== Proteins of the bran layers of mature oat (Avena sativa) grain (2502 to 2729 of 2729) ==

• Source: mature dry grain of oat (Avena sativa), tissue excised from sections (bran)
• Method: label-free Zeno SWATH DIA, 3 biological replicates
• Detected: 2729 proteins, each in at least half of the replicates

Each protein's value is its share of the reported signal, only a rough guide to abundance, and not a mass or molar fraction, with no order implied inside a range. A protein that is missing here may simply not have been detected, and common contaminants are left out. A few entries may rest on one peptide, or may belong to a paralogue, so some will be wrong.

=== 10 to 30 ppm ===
• Afg1l AFG1-like ATPase [Q3V384] from Mus musculus
• At1g19450 Sugar transporter ERD6-like 4 [Q93YP9] from Arabidopsis thaliana
• At1g75140 Uncharacterized membrane protein At1g75140 [Q9FRK5] from Arabidopsis thaliana
• At3g49725 GTP-binding protein At3g49725, chloroplastic [Q0WTB4] from Arabidopsis thaliana
• At5g61370 Pentatricopeptide repeat-containing protein At5g61370, mitochondrial [Q9FLJ6] from Arabidopsis thaliana
• AVESA.00001b.r3.2Dg0002423 uncharacterized [AVESA.00001b.r3.2Dg0002423.4]
• AVESA.00001b.r3.2Dg0003251 uncharacterized [AVESA.00001b.r3.2Dg0003251.1]
• bipA Large ribosomal subunit assembly factor BipA [O07631] from Bacillus subtilis
• CALS10 Callose synthase 10 [Q9SJM0] from Arabidopsis thaliana
• CAMTA3 Calmodulin-binding transcription activator 3 [Q8GSA7] from Arabidopsis thaliana
• CASP Protein CASP [Q9LS42] from Arabidopsis thaliana
• CBL2 Calcineurin B-like protein 2 [Q3HRP5] from Oryza sativa
• CHL Chloroplastic lipocalin [Q9STS7] from Arabidopsis thaliana
• DWF5 7-dehydrocholesterol reductase [Q9LDU6] from Arabidopsis thaliana
• EBS Chromatin remodeling protein EBS [F4JL28] from Arabidopsis thaliana
• ENP1 Bystin [Q8RWS4] from Arabidopsis thaliana
• GDPDL4 Glycerophosphodiester phosphodiesterase GDPDL4 [Q9FJ62] from Arabidopsis thaliana
• GFA2 Chaperone protein dnaJ GFA2, mitochondrial [Q8GWW8] from Arabidopsis thaliana
• GLCNAC1PUT1 UDP-N-acetylglucosamine diphosphorylase 1 [Q940S3] from Arabidopsis thaliana
• GYRA Probable DNA gyrase subunit A, chloroplastic/mitochondrial [Q7XZF7] from Oryza sativa
• HDA6 Histone deacetylase 6 [Q9FML2] from Arabidopsis thaliana
• l(1)G0004 RNA-binding protein pno1 [Q9VR89] from Drosophila melanogaster
• mis3 KRR1 small subunit processome component homolog [O74777] from Schizosaccharomyces pombe
• MOS4 Pre-mRNA-splicing factor SPF27 homolog [Q949S9] from Arabidopsis thaliana
• ND6 NADH-ubiquinone oxidoreductase chain 6 [Q02500] from Triticum aestivum
• NUP205 Nuclear pore complex protein NUP205 [F4KBW6] from Arabidopsis thaliana
• NUP214 Nuclear pore complex protein NUP214 [F4I1T7] from Arabidopsis thaliana
• Os03g0625900 U3 snoRNP-associated protein-like YAOH [Q75LV5] from Oryza sativa
• Os07g0301200 DEAD-box ATP-dependent RNA helicase 5 [Q6YS30] from Oryza sativa
• P4H3 Probable prolyl 4-hydroxylase 3 [Q9LN20] from Arabidopsis thaliana
• PEL1 Protein PELOTA 1 [Q9ZT87] from Arabidopsis thaliana
• PFK6 ATP-dependent 6-phosphofructokinase 6 [Q9M076] from Arabidopsis thaliana
• PNM1 Small ribosomal subunit protein mL104 (rPPR9) [Q9FME4] from Arabidopsis thaliana
• PPP4R2r Serine/threonine-protein phosphatase 4 regulatory subunit 2 [Q9W2U4] from Drosophila melanogaster
• Psmd9 26S proteasome non-ATPase regulatory subunit 9 [Q9CR00] from Mus musculus
• PUX2 Plant UBX domain-containing protein 2 [Q9ZU93] from Arabidopsis thaliana
• PUX4 Plant UBX domain-containing protein 4 [Q8RWU7] from Arabidopsis thaliana
• RCF3 RNA-binding KH domain-containing protein RCF3 [Q8W4B1] from Arabidopsis thaliana
• RFC5 Replication factor C subunit 5 [Q852K3] from Oryza sativa
• RIBA1 Probable bifunctional riboflavin biosynthesis protein RIBA 1, chloroplastic [Q6Z234] from Oryza sativa
• SE Serrate RNA effector molecule [Q9ZVD0] from Arabidopsis thaliana
• SMD1B Small nuclear ribonucleoprotein SmD1b [Q9SY09] from Arabidopsis thaliana
• smndc1 Survival of motor neuron-related-splicing factor 30 [Q6DEY1] from Xenopus tropicalis
• SWA1 Protein SLOW WALKER 1 [O82266] from Arabidopsis thaliana
• TCEA-B1 Tuliposide A-converting enzyme b1, amyloplastic [R4X244] from Tulipa gesneriana
• TOM7-1 Mitochondrial import receptor subunit TOM7-1 [O82067] from Solanum tuberosum
• TPR2 Protein TOPLESS-RELATED PROTEIN 2 [Q0J7U6] from Oryza sativa
• trd-1 Tetratricopeptide repeat-containing protein trd-1 [P41842] from Caenorhabditis elegans
• tstB TSET complex member tstB [Q54TB8] from Dictyostelium discoideum
• UGT89B1 Flavonol 3-O-glucosyltransferase UGT89B1 [Q9C9B0] from Arabidopsis thaliana
• Wdr3 WD repeat-containing protein 3 [Q8BHB4] from Mus musculus

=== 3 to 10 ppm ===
• 2-ODD Deoxypodophyllotoxin synthase [A0A0N9HQ36] from Sinopodophyllum hexandrum
• ALY2 THO complex subunit 4B [Q8L719] from Arabidopsis thaliana
• AMC4 Metacaspase-4 [O64517] from Arabidopsis thaliana
• AOX1A Ubiquinol oxidase 1a, mitochondrial [O82807] from Oryza sativa
• ARP DNA-(apurinic or apyrimidinic site) endonuclease, chloroplastic [P45951] from Arabidopsis thaliana
• At1g04430 Probable methyltransferase PMT8 [Q940J9] from Arabidopsis thaliana
• At1g06550 3-hydroxyisobutyryl-CoA hydrolase-like protein 5 [Q9SHJ8] from Arabidopsis thaliana
• At1g10310 NADPH-dependent pterin aldehyde reductase [Q9SY73] from Arabidopsis thaliana
• At2g37990 Ribosome biogenesis regulatory protein homolog [Q9SH88] from Arabidopsis thaliana
• At4g02820 Pentatricopeptide repeat-containing protein At4g02820, mitochondrial [Q9SY07] from Arabidopsis thaliana
• At4g06599 Ubiquitin-like domain-containing CTD phosphatase [Q8W3M6] from Arabidopsis thaliana
• At5g15810 tRNA (guanine(26)-N(2))-dimethyltransferase 1 [Q9LFU5] from Arabidopsis thaliana
• atad-3 ATPase family AAA domain-containing protein 3 [Q20748] from Caenorhabditis elegans
• atad3-b ATPase family AAA domain-containing protein 3-B [Q6PAX2] from Xenopus laevis
• ATG16 Autophagy-related protein 16 [Q6NNP0] from Arabidopsis thaliana
• ATJ15 Chaperone protein dnaJ 15 [Q9ZSY2] from Arabidopsis thaliana
• AVESA.00001b.r3.1Ag0000579 uncharacterized [AVESA.00001b.r3.1Ag0000579.1]
• AVESA.00001b.r3.1Ag0002043 uncharacterized [AVESA.00001b.r3.1Ag0002043.1]
• AVESA.00001b.r3.1Ag0003429 uncharacterized [AVESA.00001b.r3.1Ag0003429.1]
• AVESA.00001b.r3.1Ag0003696 uncharacterized [AVESA.00001b.r3.1Ag0003696.1]
• AVESA.00001b.r3.1Cg0000098 uncharacterized [AVESA.00001b.r3.1Cg0000098.1]
• AVESA.00001b.r3.1Cg0000131 uncharacterized [AVESA.00001b.r3.1Cg0000131.1]
• AVESA.00001b.r3.2Cg0002736 uncharacterized [AVESA.00001b.r3.2Cg0002736.1]
• AVESA.00001b.r3.3Ag0001370 uncharacterized [AVESA.00001b.r3.3Ag0001370.1]
• AVESA.00001b.r3.3Ag0001752 uncharacterized [AVESA.00001b.r3.3Ag0001752.1]
• AVESA.00001b.r3.3Cg0000343 uncharacterized [AVESA.00001b.r3.3Cg0000343.1]
• AVESA.00001b.r3.3Cg0002186 uncharacterized [AVESA.00001b.r3.3Cg0002186.1]
• AVESA.00001b.r3.4Dg0003862 uncharacterized [AVESA.00001b.r3.4Dg0003862.1]
• AVESA.00001b.r3.5Ag0001354 uncharacterized [AVESA.00001b.r3.5Ag0001354.1]
• AVESA.00001b.r3.5Ag0001359 uncharacterized [AVESA.00001b.r3.5Ag0001359.2]
• AVESA.00001b.r3.5Ag0002841 uncharacterized [AVESA.00001b.r3.5Ag0002841.1]
• AVESA.00001b.r3.5Ag0003279 uncharacterized [AVESA.00001b.r3.5Ag0003279.1]
• AVESA.00001b.r3.5Cg0000080 uncharacterized [AVESA.00001b.r3.5Cg0000080.1]
• AVESA.00001b.r3.5Cg0000366 uncharacterized [AVESA.00001b.r3.5Cg0000366.1]
• AVESA.00001b.r3.6Cg0002221 uncharacterized [AVESA.00001b.r3.6Cg0002221.2]
• AVESA.00001b.r3.6Dg0000121 uncharacterized [AVESA.00001b.r3.6Dg0000121.1]
• AVESA.00001b.r3.7Cg0001172 uncharacterized [AVESA.00001b.r3.7Cg0001172.1]
• BIG2 Brefeldin A-inhibited guanine nucleotide-exchange protein 2 [Q9LZX8] from Arabidopsis thaliana
• BON3 Protein BONZAI 3 [Q5XQC7] from Arabidopsis thaliana
• BOP1 Ribosome biogenesis protein BOP1 homolog [Q0D6V7] from Oryza sativa
• BSK3 Probable serine/threonine-protein kinase BSK3 [B9FDE0] from Oryza sativa
• Bug22 Cilia- and flagella-associated protein 20 [Q9VKV8] from Drosophila melanogaster
• Cherp Calcium homeostasis endoplasmic reticulum protein [Q8CGZ0] from Mus musculus
• CID9 Polyadenylate-binding protein-interacting protein 9 [Q9LRR6] from Arabidopsis thaliana
• CKB4 Putative casein kinase II subunit beta-4 [O80507] from Arabidopsis thaliana
• COG2 Conserved oligomeric Golgi complex subunit 2 [F4JRR1] from Arabidopsis thaliana
• COG5 Conserved oligomeric Golgi complex subunit 5 [Q9C9V9] from Arabidopsis thaliana
• COQ5 2-methoxy-6-polyprenyl-1,4-benzoquinol methylase, mitochondrial [Q5JNC0] from Oryza sativa
• CPSF73-I Cleavage and polyadenylation specificity factor subunit 3-I [Q9C952] from Arabidopsis thaliana
• CSI1 Protein CELLULOSE SYNTHASE INTERACTIVE 1 [F4IIM1] from Arabidopsis thaliana
• CUL4 Cullin-4 [Q8LGH4] from Arabidopsis thaliana
• cwc15-a Protein CWC15 homolog A [Q6NUB2] from Xenopus laevis
• CYP71E1 4-hydroxyphenylacetaldehyde oxime monooxygenase [O48958] from Sorghum bicolor
• CYP74A1 Allene oxide synthase 1, chloroplastic [Q7Y0C8] from Oryza sativa
• dapb3 Dipeptidyl aminopeptidase BIII [V5YMB3] from Pseudoxanthomonas mexicana
• DCP5 Protein decapping 5 [Q9C658] from Arabidopsis thaliana
• Dek Protein DEK [Q7TNV0] from Mus musculus
• DER1 Derlin-1 [Q06397] from Oryza sativa
• DGD2 Digalactosyldiacylglycerol synthase 2, chloroplastic [Q6DW75] from Glycine max
• dnaJ Chaperone protein DnaJ [Q0AKB3] from Maricaulis maris
• DUT Deoxyuridine 5'-triphosphate nucleotidohydrolase [Q10FF9] from Oryza sativa
• DXO1 NAD-capped RNA hydrolase DXO1 [Q8RY73] from Arabidopsis thaliana
• EBP2 Probable rRNA-processing protein EBP2 homolog [Q9LUJ5] from Arabidopsis thaliana
• EHD1 EH domain-containing protein 1 [Q94CF0] from Arabidopsis thaliana
• ELM1 Mitochondrial fission protein ELM1 [Q93YN4] from Arabidopsis thaliana
• ELP3 Elongator complex protein 3 [Q7X7L3] from Oryza sativa
• EMB2247 Valine--tRNA ligase, chloroplastic/mitochondrial 2 [F4KE63] from Arabidopsis thaliana
• emc10 ER membrane protein complex subunit 10 [Q6P7K5] from Xenopus tropicalis
• ENY Zinc finger protein ENHYDROUS [Q9LVQ7] from Arabidopsis thaliana
• EPSIN1 Clathrin interactor EPSIN 1 [Q8VY07] from Arabidopsis thaliana
• EXO84C Exocyst complex component EXO84C [Q9SY60] from Arabidopsis thaliana
• FEN1a Flap endonuclease 1-A [B8AW67] from Oryza sativa
• FKBP65 Peptidyl-prolyl cis-trans isomerase FKBP65 [Q9FJL3] from Arabidopsis thaliana
• FQR1 NAD(P)H dehydrogenase (quinone) FQR1 [Q9LSQ5] from Arabidopsis thaliana
• gatA Glutamyl-tRNA(Gln) amidotransferase subunit A [Q3AD36] from Carboxydothermus hydrogenoformans
• GID8 Protein GID8 homolog [Q84WK5] from Arabidopsis thaliana
• gid8a Glucose-induced degradation protein 8-A homolog [Q6PC55] from Danio rerio
• GMII Alpha-mannosidase 2 [Q9LFR0] from Arabidopsis thaliana
• HXK7 Hexokinase-7 [Q1WM16] from Oryza sativa
• HXK8 Hexokinase-8 [Q1WM15] from Oryza sativa
• Ifrd1 Interferon-related developmental regulator 1 [P19182] from Mus musculus
• IMK3 Probable leucine-rich repeat receptor-like protein kinase IMK3 [C0LGP9] from Arabidopsis thaliana
• ISA3 Isoamylase 3, chloroplastic [B9G434] from Oryza sativa
• JMJ25 Lysine-specific demethylase JMJ25 [Q9SSE9] from Arabidopsis thaliana
• KING1 SNF1-related protein kinase regulatory subunit gamma-1 [Q8LBB2] from Arabidopsis thaliana
• Klhdc4 Kelch domain-containing protein 4 [Q921I2] from Mus musculus
• KU80 ATP-dependent DNA helicase 2 subunit KU80 [Q75IP6] from Oryza sativa
• LTPG7 Non-specific lipid transfer protein GPI-anchored 7 [Q6NLF7] from Arabidopsis thaliana
• MCM5 DNA replication licensing factor MCM5 [Q6KAJ4] from Oryza sativa
• memo1 Protein MEMO1 [Q6DJ03] from Xenopus tropicalis
• MIND1 Septum site-determining protein minD homolog, chloroplastic [Q9MBA2] from Arabidopsis thaliana
• MLP423 MLP-like protein 423 [Q93VR4] from Arabidopsis thaliana
• NHL13 NDR1/HIN1-like protein 13 [Q9ZVD2] from Arabidopsis thaliana
• nifk MKI67 FHA domain-interacting nucleolar phosphoprotein [Q8JIY8] from Danio rerio
• NO93 Early nodulin-93 [Q02921] from Glycine max
• NPF8.3 Protein NRT1/ PTR FAMILY 8.3 [P46032] from Arabidopsis thaliana
• NRAMP5 Metal transporter Nramp5 [Q8H4H5] from Oryza sativa
• NSP2 Thiohydroximate-O-sulfate sulfur/sulfate-lyase (nitrile-forming) NSP2 [O49326] from Arabidopsis thaliana
• NSUN2 RNA cytosine-C(5)-methyltransferase NSUN2 [Q5ZLV4] from Gallus gallus
• NUP133 Nuclear pore complex protein NUP133 [F4IGA5] from Arabidopsis thaliana
• NUP54 Nuclear pore complex protein NUP54 [Q8GYF7] from Arabidopsis thaliana
• NUP62 Nuclear pore complex protein NUP62 [Q8L7F7] from Arabidopsis thaliana
• NUP96 Nuclear pore complex protein NUP96 [Q8LLD0] from Arabidopsis thaliana
• OBGM Probable GTP-binding protein OBGM, mitochondrial [Q2QZ37] from Oryza sativa
• OEP163 Outer envelope pore protein 16-3, chloroplastic/mitochondrial [O48528] from Arabidopsis thaliana
• OPR11 Putative 12-oxophytodienoate reductase 11 [B9FSC8] from Oryza sativa
• ORRM2 Organelle RRM domain-containing protein 2, mitochondrial [Q9FIU6] from Arabidopsis thaliana
• Os01g0158000 Importin subunit alpha-2 [Q9FYP9] from Oryza sativa
• Os05g0539400 Beta-galactosidase 8 [Q0DGD7] from Oryza sativa
• Os09g0569400 Cleavage and polyadenylation specificity factor subunit 2 [Q652P4] from Oryza sativa
• OsI_04666 Stearoyl-[acyl-carrier-protein] 9-desaturase 1, chloroplastic [B8A7A3] from Oryza sativa
• OsI_26380 Probable histone H2A.1 [A2YMC5] from Oryza sativa
• OsI_36121 DNA replication licensing factor MCM2 [B8BKI8] from Oryza sativa
• P58B DnaJ protein P58IPK homolog B [Q5JNB5] from Oryza sativa
• Pabp2 Polyadenylate-binding protein 2 [Q28ZX3] from Drosophila pseudoobscura
• PAP20 Probable purple acid phosphatase 20 [Q9LXI7] from Arabidopsis thaliana
• PER65 Peroxidase 65 [Q9FJR1] from Arabidopsis thaliana
• PHF1 SEC12-like protein 1 [Q8GYE0] from Arabidopsis thaliana
• PIR7A Probable esterase PIR7A [A2WYS8] from Oryza sativa
• PKL CHD3-type chromatin-remodeling factor PICKLE [Q9S775] from Arabidopsis thaliana
• PNC1 Peroxisomal adenine nucleotide carrier 1 [Q9MA90] from Arabidopsis thaliana
• polr1c DNA-directed RNA polymerases I and III subunit rpac1 [Q54SN4] from Dictyostelium discoideum
• POX2 Protoporphyrinogen oxidase 2 [Q94IG7] from Spinacia oleracea
• PRMT1 Protein arginine N-methyltransferase 1 [A2Z0C0] from Oryza sativa
• PRMT3 Probable protein arginine N-methyltransferase 3 [A2YP56] from Oryza sativa
• psmg2 Proteasome assembly chaperone 2 [Q1LXS2] from Danio rerio
• RAC6 Rac-like GTP-binding protein 6 [Q6ZHA3] from Oryza sativa
• RANBPM Ran-binding protein M homolog [F4HYD7] from Arabidopsis thaliana
• RFC1 Replication factor C subunit 1 [Q2R2B4] from Oryza sativa
• RH10 DEAD-box ATP-dependent RNA helicase 10 [A2XKG2] from Oryza sativa
• RPA1A Replication protein A 70 kDa DNA-binding subunit A [Q6YZ49] from Oryza sativa
• RPL36AA Large ribosomal subunit protein eL42z/eL42y [O23290] from Arabidopsis thaliana
• rplD Large ribosomal subunit protein uL4 [Q2RQW1] from Rhodospirillum rubrum
• rplI Large ribosomal subunit protein bL9 [Q01QR6] from Solibacter usitatus
• rpsR Small ribosomal subunit protein bS18 [P62659] from Thermus thermophilus
• RRP41L Exosome complex component RRP41-like [A2RVK7] from Arabidopsis thaliana
• SAE1A SUMO-activating enzyme subunit 1A [Q8VY78] from Arabidopsis thaliana
• Sart3 Spliceosome associated factor 3, U4/U6 recycling protein [Q9JLI8] from Mus musculus
• Sas10 Something about silencing protein 10 [Q9I7W5] from Drosophila melanogaster
• SCC3 Sister-chromatid cohesion protein 3 [O82265] from Arabidopsis thaliana
• SDHAF2 Succinate dehydrogenase assembly factor 2, mitochondrial [Q9FI44] from Arabidopsis thaliana
• SKI2 DExH-box ATP-dependent RNA helicase DExH11 [F4JAA5] from Arabidopsis thaliana
• SKIP30 F-box/kelch-repeat protein SKIP30 [Q9M1W7] from Arabidopsis thaliana
• SKIPA SNW/SKI-interacting protein A [Q6K8D9] from Oryza sativa
• Smt2-1 24-methylenesterol C-methyltransferase 2 [O82427] from Oryza sativa
• SP1L2 Protein SPIRAL1-like 2 [Q9LE54] from Arabidopsis thaliana
• SR45 Serine/arginine-rich splicing factor SR45 [Q9SEE9] from Arabidopsis thaliana
• SRPK Serine/threonine-protein kinase SRPK [Q45FA5] from Physarum polycephalum
• SUVH3 Histone-lysine N-methyltransferase, H3 lysine-9 specific SUVH3 [Q9C5P4] from Arabidopsis thaliana
• syf2 Pre-mRNA-splicing factor syf2 [Q8AVQ6] from Xenopus laevis
• TFB2 General transcription and DNA repair factor IIH subunit TFB2 [Q680U9] from Arabidopsis thaliana
• tfg2 Transcription initiation factor IIF subunit beta [O94424] from Schizosaccharomyces pombe
• THO2 THO complex subunit 2 [F4IAT2] from Arabidopsis thaliana
• tpcF Glutathione S-transferase-like protein tpcF [Q4WQZ2] from Aspergillus fumigatus
• TPS1 Alpha,alpha-trehalose-phosphate synthase [UDP-forming] 1 [Q9SYM4] from Arabidopsis thaliana
• Trappc12 Trafficking protein particle complex subunit 12 [Q8K2L8] from Mus musculus
• TRS130 Trafficking protein particle complex II-specific subunit 130 homolog [Q2QNU0] from Oryza sativa
• TSNAX Translin-associated protein X [Q4R599] from Macaca fascicularis
• TTM1 Inorganic pyrophosphatase TTM1 [Q9C9B9] from Arabidopsis thaliana
• U2AF65B Splicing factor U2af large subunit B [Q2QKB4] from Triticum aestivum
• UBA3 Ubiquitin-activating enzyme E1 3 [P31252] from Triticum aestivum
• UBC2 Ubiquitin-conjugating enzyme E2 2 [P35130] from Medicago sativa
• UBC4 Ubiquitin-conjugating enzyme E2-23 kDa [P16577] from Triticum aestivum
• UGT73E1 UDP-glycosyltransferase 73E1 [Q6VAA9] from Stevia rebaudiana
• UGT83A1 UDP-glycosyltransferase 83A1 [Q9SGA8] from Arabidopsis thaliana
• uqcc1 Ubiquinol-cytochrome-c reductase complex assembly factor 1 [Q9W6I0] from Xenopus laevis
• WDR12 Ribosome biogenesis protein WDR12 homolog [Q8H594] from Oryza sativa
• Wdr43 WD repeat-containing protein 43 [Q6ZQL4] from Mus musculus
• WDR55 WD repeat-containing protein 55 [O80775] from Arabidopsis thaliana
• Xpo4 Exportin-4 [Q9ESJ0] from Mus musculus
• ytaP Putative hydrolase YtaP [O34973] from Bacillus subtilis

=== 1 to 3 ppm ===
• ASG2 Protein ALTERED SEED GERMINATION 2 [Q94BQ3] from Arabidopsis thaliana
• DIR1 Dirigent protein 1 [Q9FIG6] from Arabidopsis thaliana
• nol6 Nucleolar protein 6 [Q6NRY2] from Xenopus laevis
• Os01g0851400 Putative ataxin-3 homolog [Q8LQ36] from Oryza sativa
• RPS9M Small ribosomal subunit protein uS9m [Q8L6Z4] from Arabidopsis thaliana
• SH3P2 SH3 domain-containing protein 2 [Q8VWF1] from Arabidopsis thaliana